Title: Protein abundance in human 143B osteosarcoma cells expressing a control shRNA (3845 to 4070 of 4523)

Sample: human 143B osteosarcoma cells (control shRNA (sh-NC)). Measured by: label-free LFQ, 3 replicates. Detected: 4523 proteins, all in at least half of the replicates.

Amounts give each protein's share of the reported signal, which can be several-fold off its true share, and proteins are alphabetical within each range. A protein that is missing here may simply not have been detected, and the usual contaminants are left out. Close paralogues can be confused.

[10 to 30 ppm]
- ATP-binding cassette sub-family B member 6 (ABCB6) [Q9NP58]
- Ankyrin repeat- and BTB/POZ domain-containing protein 3 (ABTB3) [A6QL63]
- Acyl-CoA-binding domain-containing protein 5 (ACBD5) [Q5T8D3]
- Acireductone dioxygenase (ADI1) [Q9BV57]
- Adipocyte enhancer-binding protein 1 (AEBP1) [Q8IUX7]
- Protein argonaute-3 (AGO3) [Q9H9G7]
- Type-1 angiotensin II receptor-associated protein (AGTRAP) [Q6RW13]
- Aryl hydrocarbon receptor (AHR) [P35869]
- Axin interactor, dorsalization-associated protein (AIDA) [Q96BJ3]
- A-kinase anchor protein 13 (AKAP13) [Q12802]
- RAC-beta serine/threonine-protein kinase (AKT2) [P31751]
- Alpha-1,3/1,6-mannosyltransferase ALG2 (ALG2) [Q9H553]
- Dolichyl pyrophosphate Glc1Man9GlcNAc2 alpha-1,3-glucosyltransferase (ALG8) [Q9BVK2]
- Anoctamin-10 (ANO10) [Q9NW15]
- AP-5 complex subunit zeta-1 (AP5Z1) [O43299]
- Methylthioribulose-1-phosphate dehydratase (APIP) [Q96GX9]
- Apolipoprotein E (APOE) [P02649]
- Arf-GAP with Rho-GAP domain, ANK repeat and PH domain-containing protein 3 (ARAP3) [Q8WWN8]
- Rho GTPase-activating protein 18 (ARHGAP18) [Q8N392]
- Histone chaperone ASF1A (ASF1A) [Q9Y294]
- Bargin (BARGIN) [Q6ZT62]
- Bromodomain adjacent to zinc finger domain protein 2A (BAZ2A) [Q9UIF9]
- Biogenesis of lysosome-related organelles complex 1 subunit 1 (BLOC1S1) [P78537]
- Lys-63-specific deubiquitinase BRCC36 (BRCC3) [P46736]
- 18S rRNA (guanine-N(7))-methyltransferase (BUD23) [O43709]
- UPF0461 protein C5orf24 (C5orf24) [Q7Z6I8]
- Carnosine N-methyltransferase (CARNMT1) [Q8N4J0]
- Caspase-6 (CASP6) [P55212]
- Chromobox protein homolog 8 (CBX8) [Q9HC52]
- Thyroid transcription factor 1-associated protein 26 (CCDC59) [Q9P031]
- Vacuolar fusion protein CCZ1 homolog (CCZ1/CCZ1B) [P86791]
- Cyclin-dependent kinase 12 (CDK12) [Q9NYV4]
- Cyclin-dependent kinase 2 (CDK2) [P24941]
- Mitochondrial tRNA methylthiotransferase CDK5RAP1 (CDK5RAP1) [Q96SZ6]
- Cyclin-dependent kinase 8 (CDK8/CDK19) [P49336]
- Centromere protein C (CENPC) [Q03188]
- Centrosomal protein of 131 kDa (CEP131) [Q9UPN4]
- Centrosomal protein of 85 kDa (CEP85) [Q6P2H3]
- Chromatin assembly factor 1 subunit B (CHAF1B) [Q13112]
- Chromodomain-helicase-DNA-binding protein 7 (CHD7) [Q9P2D1]
- Rab proteins geranylgeranyltransferase component A 2 (CHML) [P26374]
- Carbohydrate sulfotransferase 14 (CHST14) [Q8NCH0]
- CDGSH iron-sulfur domain-containing protein 3, mitochondrial (CISD3) [P0C7P0]
- Lipid scramblase CLPTM1L (CLPTM1L) [Q96KA5]
- C-Maf-inducing protein (CMIP) [Q8IY22]
- Very large A-kinase anchor protein (CRYBG3) [Q68DQ2]
- Casein kinase I isoform gamma-2 (CSNK1G2/CSNK1G3) [P78368]
- Cytoplasmic tRNA 2-thiolation protein 1 (CTU1) [Q7Z7A3]
- Cytoplasmic tRNA 2-thiolation protein 2 (CTU2) [Q2VPK5]
- CXXC-type zinc finger protein 1 (CXXC1) [Q9P0U4]
- Discoidin, CUB and LCCL domain-containing protein 2 (DCBLD2) [Q96PD2]
- Putative ATP-dependent RNA helicase DHX57 (DHX57) [Q6P158]
- ATP-dependent RNA helicase DHX8 (DHX8) [Q14562]
- DnaJ homolog subfamily C member 1 (DNAJC1) [Q96KC8]
- Deoxynucleotidyltransferase terminal-interacting protein 1 (DNTTIP1) [Q9H147]
- Diphthine--ammonia ligase (DPH6) [Q7L8W6]
- Eukaryotic elongation factor 2 kinase (EEF2K) [O00418]
- Epsin-2 (EPN2) [O95208]
- General transcription and DNA repair factor IIH helicase/translocase subunit XPB (ERCC3) [P19447]
- Extended synaptotagmin-2 (ESYT2) [A0FGR8]
- Junctional adhesion molecule A (F11R) [Q9Y624]
- Protein FAM114A2 (FAM114A2) [Q9NRY5]
- Friend leukemia integration 1 transcription factor (FLI1) [Q01543]
- Ferritin light chain (FTL) [P02792]
- tRNA (cytidine(32)/guanosine(34)-2'-O)-methyltransferase (FTSJ1) [Q9UET6]
- FUN14 domain-containing protein 2 (FUNDC2) [Q9BWH2]
- Polypeptide N-acetylgalactosaminyltransferase 4 (GALNT4) [Q8N4A0]
- Glycine amidinotransferase, mitochondrial (GATM) [P50440]
- Grancalcin (GCA) [P28676]
- Ganglioside-induced differentiation-associated protein 2 (GDAP2) [Q9NXN4]
- Gem-associated protein 8 (GEMIN8) [Q9NWZ8]
- ADP-ribosylation factor-binding protein GGA2 (GGA2) [Q9UJY4]
- G-protein-signaling modulator 1 (GPSM1) [Q86YR5]
- Alanine aminotransferase 2 (GPT2) [Q8TD30]
- Progranulin (GRN) [P28799]
- General transcription factor 3C polypeptide 2 (GTF3C2) [Q8WUA4]
- Beta-glucuronidase (GUSB) [P08236]
- HAUS augmin-like complex subunit 3 (HAUS3) [Q68CZ6]
- Huntingtin-interacting protein 1-related protein (HIP1R) [O75146]
- Heat shock 70 kDa protein 13 (HSPA13) [P48723]
- Insulin-like growth factor 1 receptor (IGF1R) [P08069]
- Protein IMPACT (IMPACT) [Q9P2X3]
- Inositol polyphosphate-4-phosphatase type I A (INPP4A) [Q96PE3]
- Integrator complex subunit 12 (INTS12) [Q96CB8]
- Ras GTPase-activating-like protein IQGAP3 (IQGAP3) [Q86VI3]
- Integrin beta-5 (ITGB5) [P18084]
- Protein ITPRID2 (ITPRID2) [P28290]
- Inositol 1,4,5-trisphosphate receptor-interacting protein (ITPRIP) [Q8IWB1]
- Bifunctional arginine demethylase and lysyl-hydroxylase JMJD6 (JMJD6) [Q6NYC1]
- Sickle tail protein homolog (KIAA1217) [Q5T5P2]
- Serine beta-lactamase-like protein LACTB, mitochondrial (LACTB) [P83111]
- DNA ligase 3 (LIG3) [P49916]
- Lysosomal acid lipase/cholesteryl ester hydrolase (LIPA) [P38571]
- Membrane-associated guanylate kinase, WW and PDZ domain-containing protein 1 (MAGI1) [Q96QZ7]
- Mitogen-activated protein kinase kinase kinase 4 (MAP3K4) [Q9Y6R4]
- Mitogen-activated protein kinase kinase kinase kinase 4 (MAP4K4) [O95819]
- Malonyl-CoA-acyl carrier protein transacylase, mitochondrial (MCAT) [Q8IVS2]
- Methyl-CpG-binding protein 2 (MECP2) [P51608]
- Enoyl-[acyl-carrier-protein] reductase, mitochondrial (MECR) [Q9BV79]
- Mediator of RNA polymerase II transcription subunit 24 (MED24) [O75448]
- Mitochondrial genome maintenance exonuclease 1 (MGME1) [Q9BQP7]
- MICAL-like protein 1 (MICALL1) [Q8N3F8]
- Calcium uptake protein 2, mitochondrial (MICU2) [Q8IYU8]
- Myeloid leukemia factor 2 (MLF2) [Q15773]
- MOB kinase activator 2 (MOB2) [Q70IA6]
- M-phase phosphoprotein 8 (MPHOSPH8) [Q99549]
- C-type mannose receptor 2 (MRC2) [Q9UBG0]
- MORF4 family-associated protein 1 (MRFAP1) [Q9Y605]
- Large ribosomal subunit protein mL46 (MRPL46) [Q9H2W6]
- Mitochondrial carrier homolog 1 (MTCH1) [Q9NZJ7]
- Condensin-2 complex subunit G2 (NCAPG2) [Q86XI2]
- Nectin-2 (NECTIN2) [Q92692]
- Protein NEDD1 (NEDD1) [Q8NHV4]
- Serine/threonine-protein kinase Nek3 (NEK3) [P51956]
- Merlin (NF2) [P35240]
- Nuclear factor 1 C-type (NFIC) [P08651]
- NHS-like protein 1 (NHSL1) [Q5SYE7]
- Protein NipSnap homolog 3A (NIPSNAP3A) [Q9UFN0]
- Nischarin (NISCH) [Q9Y2I1]
- Glucocorticoid receptor (NR3C1) [P04150]
- Kinetochore-associated protein NSL1 homolog (NSL1) [Q96IY1]
- Non-structural maintenance of chromosomes element 1 homolog (NSMCE1) [Q8WV22]
- Nuclear speckle splicing regulatory protein 1 (NSRP1) [Q9H0G5]
- 5'(3')-deoxyribonucleotidase, cytosolic type (NT5C) [Q8TCD5]
- Obscurin-like protein 1 (OBSL1) [O75147]
- 2-oxoglutarate and iron-dependent oxygenase domain-containing protein 3 (OGFOD3) [Q6PK18]
- Oxysterol-binding protein-related protein 6 (OSBPL6) [Q9BZF3]
- Propionyl-CoA carboxylase beta chain, mitochondrial (PCCB) [P05166]
- Phosphorylase b kinase regulatory subunit beta (PHKB) [Q93100]
- Pleckstrin homology-like domain family B member 1 (PHLDB1) [Q86UU1]
- GPI ethanolamine phosphate transferase 2, catalytic subunit (PIGG) [Q5H8A4]
- Phosphatidylinositol 4-phosphate 3-kinase C2 domain-containing subunit alpha (PIK3C2A) [O00443]
- Phosphatidylinositol 3-kinase regulatory subunit alpha (PIK3R1) [P27986]
- Phosphatidylinositol 4-phosphate 5-kinase type-1 alpha (PIP5K1A) [Q99755]
- Plakophilin-3 (PKP3) [Q9Y446]
- Plakophilin-4 (PKP4) [Q99569]
- Cytosolic phospholipase A2 (PLA2G4A) [P47712]
- Urokinase-type plasminogen activator (PLAU) [P00749]
- Plexin-B2 (PLXNB2) [O15031]
- Protein O-glucosyltransferase 1 (POGLUT1) [Q8NBL1]
- Nuclear envelope pore membrane protein POM 121C (POM121C/POM121) [A8CG34]
- cAMP-dependent protein kinase type II-beta regulatory subunit (PRKAR2B) [P31323]
- Protein arginine N-methyltransferase 6 (PRMT6) [Q96LA8]
- Protein arginine N-methyltransferase 7 (PRMT7) [Q9NVM4]
- Prostaglandin G/H synthase 2 (PTGS2) [P35354]
- Receptor-type tyrosine-protein phosphatase gamma (PTPRG) [P23470]
- Pyrroline-5-carboxylate reductase 3 (PYCR3) [Q53H96]
- R3H domain-containing protein 1 (R3HDM1) [Q15032]
- Rab11 family-interacting protein 5 (RAB11FIP5) [Q9BXF6]
- Ras-related protein Rab-23 (RAB23) [Q9ULC3]
- Ras-related protein Rab-4A (RAB4A) [P20338]
- Ral GTPase-activating protein subunit beta (RALGAPB) [Q86X10]
- Ran-binding protein 10 (RANBP10) [Q6VN20]
- Ran guanine nucleotide release factor (RANGRF) [Q9HD47]
- Probable RNA-binding protein 19 (RBM19) [Q9Y4C8]
- RNA-binding protein 7 (RBM7) [Q9Y580]
- Rho-associated protein kinase 1 (ROCK1) [Q13464]
- RNA polymerase II-associated protein 1 (RPAP1) [Q9BWH6]
- Active regulator of SIRT1 (RPS19BP1) [Q86WX3]
- Regulatory-associated protein of mTOR (RPTOR) [Q8N122]
- Ras-related GTP-binding protein C (RRAGC/RRAGD) [Q9HB90]
- RING1 and YY1-binding protein (RYBP) [Q8N488]
- DNA-binding protein SATB2 (SATB2) [Q9UPW6]
- Protein strawberry notch homolog 1 (SBNO1) [A3KN83]
- Sterol regulatory element-binding protein cleavage-activating protein (SCAP) [Q12770]
- Retinoid-inducible serine carboxypeptidase (SCPEP1) [Q9HB40]
- Protein transport protein Sec24A (SEC24A) [O95486]
- Plasminogen activator inhibitor 1 (SERPINE1) [P05121]
- Probable helicase senataxin (SETX) [Q7Z333]
- Sedoheptulokinase (SHPK) [Q9UHJ6]
- Shootin-1 (SHTN1) [A0MZ66]
- Sodium-dependent phosphate transporter 1 (SLC20A1) [Q8WUM9]
- Solute carrier family 35 member F6 (SLC35F6) [Q8N357]
- Schlafen family member 11 (SLFN11) [Q7Z7L1]
- Mothers against decapentaplegic homolog 5 (SMAD5/SMAD1) [Q99717]
- Structural maintenance of chromosomes protein 5 (SMC5) [Q8IY18]
- Structural maintenance of chromosomes protein 6 (SMC6) [Q96SB8]
- Serine/threonine-protein kinase SMG1 (SMG1) [Q96Q15]
- U4/U6.U5 small nuclear ribonucleoprotein 27 kDa protein (SNRNP27) [Q8WVK2]
- Spermatogenesis-associated protein 20 (SPATA20) [Q8TB22]
- Maspardin (SPG21) [Q9NZD8]
- Microtubule nucleation factor SSNA1 (SSNA1) [O43805]
- Signal transducing adapter molecule 2 (STAM2) [O75886]
- STE20/SPS1-related proline-alanine-rich protein kinase (STK39) [Q9UEW8]
- Synapse-associated protein 1 (SYAP1) [Q96A49]
- Synaptogyrin-1 (SYNGR1) [O43759]
- Synaptojanin-2 (SYNJ2) [O15056]
- Serine/threonine-protein kinase TAO1 (TAOK1) [Q7L7X3]
- Transcription factor 12 (TCF12) [Q99081]
- Telomeric repeat-binding factor 2 (TERF2) [Q15554]
- Probable tRNA(His) guanylyltransferase (THG1L) [Q9NWX6]
- Metalloproteinase inhibitor 1 (TIMP1) [P01033]
- Talin-2 (TLN2) [Q9Y4G6]
- Bax inhibitor 1 (TMBIM6) [P55061]
- Toll-interacting protein (TOLLIP) [Q9H0E2]
- Cellular tumor antigen p53 (TP53) [P04637]
- Tripeptidyl-peptidase 1 (TPP1) [O14773]
- Trafficking protein particle complex subunit 11 (TRAPPC11) [Q7Z392]
- Trafficking protein particle complex subunit 12 (TRAPPC12) [Q8WVT3]
- E3 ubiquitin-protein ligase TRIM56 (TRIM56) [Q9BRZ2]
- tRNA (uracil-5-)-methyltransferase homolog A (TRMT2A) [Q8IZ69]
- Tetratricopeptide repeat protein 38 (TTC38) [Q5R3I4]
- Gamma-taxilin (TXLNG) [Q9NUQ3]
- tRNA wybutosine-synthesizing protein 3 homolog (TYW3) [Q6IPR3]
- Ubiquitin-like protein 7 (UBL7) [Q96S82]
- Valine--tRNA ligase, mitochondrial (VARS2) [Q5ST30]
- Deubiquitinating protein VCPIP1 (VCPIP1) [Q96JH7]
- Very low-density lipoprotein receptor (VLDLR) [P98155]
- Intermembrane lipid transfer protein VPS13C (VPS13C) [Q709C8]
- Vacuolar protein sorting-associated protein 37A (VPS37A) [Q8NEZ2]
- Vam6/Vps39-like protein (VPS39) [Q96JC1]
- Vacuolar protein sorting-associated protein 41 homolog (VPS41) [P49754]
- Syndetin (VPS50) [Q96JG6]
- Actin nucleation-promoting factor WASL (WASL) [O00401]
- WD repeat and coiled-coil-containing protein (WDCP) [Q9H6R7]
- pre-mRNA 3' end processing protein WDR33 (WDR33) [Q9C0J8]
- tRNA (34-2'-O)-methyltransferase regulator WDR6 (WDR6) [Q9NNW5]
- Protein wntless homolog (WLS) [Q5T9L3]
- DNA repair protein complementing XP-C cells (XPC) [Q01831]
- 3'-5' RNA helicase YTHDC2 (YTHDC2) [Q9H6S0]
- Abscission/NoCut checkpoint regulator (ZFYVE19) [Q96K21]
- Zinc finger MYM-type protein 3 (ZMYM3) [Q14202]
- Zinc finger protein 532 (ZNF532) [Q9HCE3]
- Zinc finger protein 609 (ZNF609) [O15014]
- Zinc finger protein 687 (ZNF687) [Q8N1G0]
- Zinc finger HIT domain-containing protein 2 (ZNHIT2) [Q9UHR6]